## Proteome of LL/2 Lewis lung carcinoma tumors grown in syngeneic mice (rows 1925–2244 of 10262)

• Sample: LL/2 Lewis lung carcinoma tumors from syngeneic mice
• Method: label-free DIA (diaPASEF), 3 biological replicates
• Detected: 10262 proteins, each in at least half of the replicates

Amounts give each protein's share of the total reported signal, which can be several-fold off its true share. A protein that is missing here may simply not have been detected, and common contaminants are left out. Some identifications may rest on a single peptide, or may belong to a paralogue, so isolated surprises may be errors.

| rank | gene | amount (ppm) |
| --- | --- | --- |
| 1925 | Sh3glb1 | 84 |
| 1926 | Rps6ka3 | 84 |
| 1927 | Slc25a22 | 84 |
| 1928 | Clptm1 | 84 |
| 1929 | Plscr1 | 84 |
| 1930 | Tial1 | 84 |
| 1931 | Man1a1 | 84 |
| 1932 | Pcmt1 | 84 |
| 1933 | Sfxn2 | 84 |
| 1934 | Smpd4 | 84 |
| 1935 | Sae1 | 84 |
| 1936 | Dgkh | 84 |
| 1937 | Nptxr | 83 |
| 1938 | Alg8 | 83 |
| 1939 | Stub1 | 83 |
| 1940 | Abcb8 | 83 |
| 1941 | Ppp2ca | 83 |
| 1942 | Mgst1 | 83 |
| 1943 | Actn2 | 83 |
| 1944 | Nup107 | 83 |
| 1945 | Sdf2l1 | 83 |
| 1946 | Larp1 | 83 |
| 1947 | Txnrd2 | 83 |
| 1948 | Tbxas1 | 83 |
| 1949 | Tigd5 | 83 |
| 1950 | Stat6 | 83 |
| 1951 | Trnt1 | 83 |
| 1952 | Afg3l1 | 83 |
| 1953 | Lxn | 83 |
| 1954 | Rcn2 | 83 |
| 1955 | Ap1m1 | 83 |
| 1956 | Cst3 | 83 |
| 1957 | H2az1/H2az2 | 83 |
| 1958 | Xab2 | 83 |
| 1959 | Eml2 | 83 |
| 1960 | Hmgcl | 82 |
| 1961 | Aimp1 | 82 |
| 1962 | Snw1 | 82 |
| 1963 | Fnbp4 | 82 |
| 1964 | Nat10 | 82 |
| 1965 | Erbb2 | 82 |
| 1966 | Vamp7 | 82 |
| 1967 | Kctd8 | 82 |
| 1968 | Brix1 | 82 |
| 1969 | Unc93b1 | 82 |
| 1970 | Rnf213 | 82 |
| 1971 | Map1b | 82 |
| 1972 | Eif1ax | 82 |
| 1973 | Acadsb | 81 |
| 1974 | Alg2 | 81 |
| 1975 | Gusb | 81 |
| 1976 | Pdhx | 81 |
| 1977 | Pola2 | 81 |
| 1978 | Nop10 | 81 |
| 1979 | Parp3 | 81 |
| 1980 | Tmed4 | 81 |
| 1981 | Polr2h | 81 |
| 1982 | Pcyox1 | 81 |
| 1983 | Gmppb | 81 |
| 1984 | Cyb5r1 | 81 |
| 1985 | Mrpl46 | 81 |
| 1986 | Ppa2 | 81 |
| 1987 | Ago2 | 81 |
| 1988 | Sparc | 81 |
| 1989 | Ak4 | 81 |
| 1990 | Mrps15 | 81 |
| 1991 | Gcat | 81 |
| 1992 | Nemp1 | 80 |
| 1993 | Bag6 | 80 |
| 1994 | Atp6v1h | 80 |
| 1995 | Dab2ip | 80 |
| 1996 | Lsp1 | 80 |
| 1997 | Nsa2 | 80 |
| 1998 | Nup133 | 80 |
| 1999 | Nmi | 80 |
| 2000 | Cabs1 | 80 |
| 2001 | Lgals3bp | 80 |
| 2002 | Scpep1 | 80 |
| 2003 | Ubtf | 80 |
| 2004 | Rmdn3 | 80 |
| 2005 | Xpnpep1 | 80 |
| 2006 | Ptgr3 | 80 |
| 2007 | Gatm | 80 |
| 2008 | Prpf3 | 80 |
| 2009 | Slc1a5 | 80 |
| 2010 | Exosc3 | 80 |
| 2011 | Ufl1 | 80 |
| 2012 | Pla2g4a | 80 |
| 2013 | Kng1 | 79 |
| 2014 | Nudt4 | 79 |
| 2015 | Bles03 | 79 |
| 2016 | Prcp | 79 |
| 2017 | Lpcat3 | 79 |
| 2018 | Vps25 | 79 |
| 2019 | Col18a1 | 79 |
| 2020 | Xdh | 79 |
| 2021 | Timm23 | 79 |
| 2022 | Lum | 79 |
| 2023 | Pdia5 | 79 |
| 2024 | Chchd6 | 78 |
| 2025 | Cul3 | 78 |
| 2026 | Itga6 | 78 |
| 2027 | Pfdn5 | 78 |
| 2028 | Ighg2a | 78 |
| 2029 | Ddi2 | 78 |
| 2030 | Arfip1 | 78 |
| 2031 | Kpna1 | 78 |
| 2032 | Pdlim7 | 78 |
| 2033 | Bax | 78 |
| 2034 | Ghitm | 78 |
| 2035 | Ikbip | 78 |
| 2036 | Nfu1 | 78 |
| 2037 | Apoa2 | 77 |
| 2038 | Stk24 | 77 |
| 2039 | Lsm7 | 77 |
| 2040 | Ik | 77 |
| 2041 | Pgm2 | 77 |
| 2042 | Pld3 | 77 |
| 2043 | Mrpl41 | 77 |
| 2044 | Ppox | 77 |
| 2045 | Aup1 | 77 |
| 2046 | Sigmar1 | 77 |
| 2047 | Polr2f | 77 |
| 2048 | Ap3m1 | 77 |
| 2049 | Hnrnpul1 | 77 |
| 2050 | Elp1 | 77 |
| 2051 | Wdr91 | 77 |
| 2052 | Gng10 | 77 |
| 2053 | Nol6 | 77 |
| 2054 | Col4a2 | 77 |
| 2055 | Eif2b5 | 77 |
| 2056 | Mrpl13 | 77 |
| 2057 | Slc25a10 | 77 |
| 2058 | Wasf2 | 77 |
| 2059 | Auh | 77 |
| 2060 | Cul1 | 77 |
| 2061 | Brpf1 | 77 |
| 2062 | Acot2 | 77 |
| 2063 | Acacb | 76 |
| 2064 | Pepd | 76 |
| 2065 | Pigs | 76 |
| 2066 | Tiprl | 76 |
| 2067 | Cd180 | 76 |
| 2068 | Cpq | 76 |
| 2069 | Clic5 | 76 |
| 2070 | Uchl3 | 76 |
| 2071 | Pdk1 | 76 |
| 2072 | Dpm3 | 76 |
| 2073 | Lactb2 | 76 |
| 2074 | Srpra | 76 |
| 2075 | Cpsf3 | 76 |
| 2076 | Cox20 | 76 |
| 2077 | Sqor | 76 |
| 2078 | Gba1 | 76 |
| 2079 | Ubqln2 | 76 |
| 2080 | Mpo | 76 |
| 2081 | Lsm4 | 76 |
| 2082 | Ppan | 75 |
| 2083 | Ndufa6 | 75 |
| 2084 | Timm13 | 75 |
| 2085 | Nup37 | 75 |
| 2086 | Psmb9 | 75 |
| 2087 | Ccdc51 | 75 |
| 2088 | Gatd3 | 75 |
| 2089 | Gpd1l | 75 |
| 2090 | Exosc9 | 75 |
| 2091 | Abcb7 | 75 |
| 2092 | Mrpl14 | 75 |
| 2093 | Ada | 75 |
| 2094 | Nckap1 | 75 |
| 2095 | Cdk6 | 75 |
| 2096 | Itpa | 75 |
| 2097 | Smarcd2 | 75 |
| 2098 | Polr1a | 75 |
| 2099 | Actg1 | 75 |
| 2100 | Ckap5 | 75 |
| 2101 | Inf2 | 75 |
| 2102 | mt-Co3 | 74 |
| 2103 | Galnt11 | 74 |
| 2104 | Mrpl23 | 74 |
| 2105 | Usp4 | 74 |
| 2106 | C1qb | 74 |
| 2107 | Huwe1 | 74 |
| 2108 | Rpa3 | 74 |
| 2109 | Tmem87a | 74 |
| 2110 | Xrn2 | 74 |
| 2111 | Timm17b | 74 |
| 2112 | Tars2 | 74 |
| 2113 | Dhx30 | 74 |
| 2114 | Lancl1 | 74 |
| 2115 | Pigu | 74 |
| 2116 | Polr1c | 74 |
| 2117 | Abcd3 | 74 |
| 2118 | Dnajc7 | 74 |
| 2119 | Eppk1 | 74 |
| 2120 | Dguok | 73 |
| 2121 | Casp8 | 73 |
| 2122 | Thoc6 | 73 |
| 2123 | Cdk2 | 73 |
| 2124 | Bysl | 73 |
| 2125 | Mrpl39 | 73 |
| 2126 | Stx8 | 73 |
| 2127 | Heatr3 | 73 |
| 2128 | Tpcn1 | 73 |
| 2129 | Eps15l1 | 73 |
| 2130 | Stat3 | 73 |
| 2131 | Vrk1 | 73 |
| 2132 | Blmh | 73 |
| 2133 | Zyx | 73 |
| 2134 | Cpsf1 | 73 |
| 2135 | Smarcb1 | 73 |
| 2136 | Myo1e | 73 |
| 2137 | Plxnb2 | 73 |
| 2138 | Drg1 | 73 |
| 2139 | Antxr2 | 73 |
| 2140 | Akr7a2 | 73 |
| 2141 | Ogt | 73 |
| 2142 | Cttn | 73 |
| 2143 | Cmc1 | 73 |
| 2144 | Lpp | 73 |
| 2145 | Upp1 | 72 |
| 2146 | Ly6c1 | 72 |
| 2147 | Mta3 | 72 |
| 2148 | Syt5 | 72 |
| 2149 | Copg2 | 72 |
| 2150 | Nup62 | 72 |
| 2151 | Gdi1 | 72 |
| 2152 | Cstf3 | 72 |
| 2153 | Nrp2 | 72 |
| 2154 | Hacd3 | 72 |
| 2155 | Trmt11 | 72 |
| 2156 | Isoc1 | 72 |
| 2157 | Pfkm | 72 |
| 2158 | Mrpl43 | 72 |
| 2159 | Nfix | 72 |
| 2160 | Tmem205 | 72 |
| 2161 | Mpc1 | 72 |
| 2162 | Ctcf | 72 |
| 2163 | Ilkap | 72 |
| 2164 | Tram2 | 71 |
| 2165 | Fbp2 | 71 |
| 2166 | Hkdc1 | 71 |
| 2167 | Eps15 | 71 |
| 2168 | Nif3l1 | 71 |
| 2169 | Gfer | 71 |
| 2170 | Scaf8 | 71 |
| 2171 | Atp6v0a1 | 71 |
| 2172 | Mrpl28 | 71 |
| 2173 | Bpnt1 | 71 |
| 2174 | Os9 | 71 |
| 2175 | Abhd12 | 71 |
| 2176 | Rufy1 | 71 |
| 2177 | Ssbp1 | 71 |
| 2178 | Baiap2 | 71 |
| 2179 | Cyba | 70 |
| 2180 | Mrpl15 | 70 |
| 2181 | Tbl1x | 70 |
| 2182 | Ssr2 | 70 |
| 2183 | Wdr5 | 70 |
| 2184 | Mrpl24 | 70 |
| 2185 | S100a8 | 70 |
| 2186 | Brox | 70 |
| 2187 | Armc1 | 70 |
| 2188 | Snx27 | 70 |
| 2189 | Gspt2 | 70 |
| 2190 | Sms | 70 |
| 2191 | Nup188 | 70 |
| 2192 | Acad11 | 70 |
| 2193 | Rnmt | 70 |
| 2194 | Ufm1 | 70 |
| 2195 | Vac14 | 70 |
| 2196 | Rbpj | 70 |
| 2197 | Timm22 | 70 |
| 2198 | Mrps18b | 69 |
| 2199 | Pdxk | 69 |
| 2200 | P01631 | 69 |
| 2201 | Slc33a1 | 69 |
| 2202 | Papss1 | 69 |
| 2203 | Uba6 | 69 |
| 2204 | Cr1l | 69 |
| 2205 | Manba | 69 |
| 2206 | Aldh6a1 | 69 |
| 2207 | H2-DMa | 69 |
| 2208 | Chlsn | 69 |
| 2209 | Eea1 | 69 |
| 2210 | H1-1 | 69 |
| 2211 | Casp6 | 69 |
| 2212 | Hgs | 69 |
| 2213 | Naaa | 69 |
| 2214 | Smarcc2 | 69 |
| 2215 | Cryz | 69 |
| 2216 | Mrpl18 | 69 |
| 2217 | Timm29 | 69 |
| 2218 | Foxk1 | 69 |
| 2219 | Rasal1 | 69 |
| 2220 | Thoc5 | 69 |
| 2221 | Hira | 68 |
| 2222 | Dcaf8 | 68 |
| 2223 | Srp14 | 68 |
| 2224 | Cdk4 | 68 |
| 2225 | Impa2 | 68 |
| 2226 | Ifitm2 | 68 |
| 2227 | Timm9 | 68 |
| 2228 | Kpna4 | 68 |
| 2229 | Dnaja4 | 68 |
| 2230 | Oas1a | 68 |
| 2231 | Aox3 | 68 |
| 2232 | Col3a1 | 68 |
| 2233 | Ak1 | 68 |
| 2234 | Uqcc2 | 68 |
| 2235 | Dynlrb1 | 68 |
| 2236 | Ndufb1 | 68 |
| 2237 | Plau | 68 |
| 2238 | Eif4b | 67 |
| 2239 | Pttg1ip | 67 |
| 2240 | Eif2ak4 | 67 |
| 2241 | Nelfb | 67 |
| 2242 | Bicd1 | 67 |
| 2243 | Gspt1 | 67 |
| 2244 | Epb41 | 67 |